== Pseudomonas putida Protein translocase subunit SecY (secY) ==

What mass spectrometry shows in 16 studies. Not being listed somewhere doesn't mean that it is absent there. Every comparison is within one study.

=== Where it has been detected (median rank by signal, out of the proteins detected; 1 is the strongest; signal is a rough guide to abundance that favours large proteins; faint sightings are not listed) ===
- cultured cells: rank 440 of 2000 (15 studies, middle half 330 to 670)

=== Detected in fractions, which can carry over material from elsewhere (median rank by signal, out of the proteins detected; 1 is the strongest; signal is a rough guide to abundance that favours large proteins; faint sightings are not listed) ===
- cultured cells, membranes: rank 440 of 2400 (1 study)

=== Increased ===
- 0.5 uM PQQ vs DMSO, start-phase culture, in Pseudomonas putida KT2440 cells: 1.5-fold (n=4)

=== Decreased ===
- gacA deletion vs parent strain, in engineered Pseudomonas putida KT2440 strain 2162 cells: 2-fold (n=4)